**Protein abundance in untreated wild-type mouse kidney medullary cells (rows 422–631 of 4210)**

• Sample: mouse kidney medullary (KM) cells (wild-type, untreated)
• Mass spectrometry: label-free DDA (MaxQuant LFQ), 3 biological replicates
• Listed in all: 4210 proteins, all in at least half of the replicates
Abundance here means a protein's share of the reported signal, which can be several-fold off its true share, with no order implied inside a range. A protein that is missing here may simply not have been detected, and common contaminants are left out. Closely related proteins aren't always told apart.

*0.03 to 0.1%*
• Aars1
• Abce1
• Ablim1
• Acaa1a/Acaa1b
• Acaa2
• Acads
• Acat1
• Acin1
• Acly
• Acot9/Acot10
• Actr2
• Agps
• Aifm1
• Aimp1
• Ak2
• Alyref
• Anln
• Anp32a
• Anp32b
• Anxa7
• Ap2m1
• Arcn1
• Arf1/Arf3
• Arid1a
• Arpc2
• Asns
• Atic
• Atp5f1e
• Atp5if1
• Atp5pd
• Atp6v1a
• Atp6v1b2
• Bloc1s5
• Calm1
• Cand1
• Capza2
• Cars1
• Cbx5
• Celf1
• Chchd3
• Chd4
• Cnn3
• Copa
• Copb1
• Copb2
• Cox5a
• Ctnnb1
• Ctps1
• Ctsb
• Ctsz
• Dazap1
• Dbn1
• Ddx46
• Ddx6
• Dkc1
• Dlat
• Dnaja1
• Dnaja2
• Dstn
• Dynll1
• Echs1
• Eci1
• Eif1ax
• Eif2s2
• Eif3f
• Eif4g2
• Eif6
• Epb41l2
• Etfb
• Fabp5
• Fubp1
• Fubp3
• Fxr1
• G3bp2
• Gars1
• Gart
• Gm6793
• Gnl3
• Gspt1/Gspt2
• Gsto1
• H1-0
• H1-3
• H2az2/H2az1
• Hcfc1
• Hdac2
• Hk1
• Hmgb2
• Hnrnpdl
• Hnrnpll
• Idh3g
• Ilf2
• Ipo7
• Itga3
• Itgb1
• Jup
• Khdrbs1
• Kif5b
• Kpna2
• Luc7l
• Macroh2a1
• Manf
• Mapre1
• Mars1
• Mcm5
• Mthfd1l
• Mtrex
• Myh14
• Myo1c
• Naca
• Nap1l1
• Nars1
• Nedd4
• Nop2
• Nop56
• Nop58
• Nucb1
• Nudt21
• Nup155
• Nup93
• Nup98
• Pabpc4
• Pdcd6ip
• Pdhb
• Pebp1
• Pgam5
• Pitrm1
• Pmpca
• Pnn
• Ppib
• Ppm1g
• Prdx2
• Prdx3
• Prdx6
• Prmt1
• Psma2
• Psma3
• Psma6
• Psmb1
• Psmb5
• Psmc1
• Psmc3
• Psmc5
• Psmc6
• Psmd11
• Psmd13
• Psmd3
• Ptges3
• Puf60
• Qars1
• Rab1a
• Rab2a
• Rae1
• Ranbp1
• Rbm25
• Rbm39
• Rnh1
• Rpl14
• Rpl24
• Rpl37a
• Rpl38
• Rps24
• Rps26
• Rsl1d1
• Rtcb
• Rtn4
• S100a6
• Sarnp
• Sec31a
• Septin2
• Serpinb6
• Sf1
• Sf3a3
• Smarcc1
• Smchd1
• Smtn
• Smu1
• Snrpd1
• Snrpd3
• Snrpf
• Sod2
• Sqor
• Srsf2
• Srsf9
• Strap
• Suclg1
• Sumo2
• Supt16h
• Supt5h
• Tars1
• Tbl3
• Tfrc
• Timm13
• Timm8a1
• Tmod3
• Tnpo1
• Tpt1
• Txn
• Txndc5
• U2af1
• U2af2
• U2surp
• Uba2
• Uggt1
• Uso1
• Usp7
• Vat1
• Vcl
• Vps35
• Wdr43
• Xpo1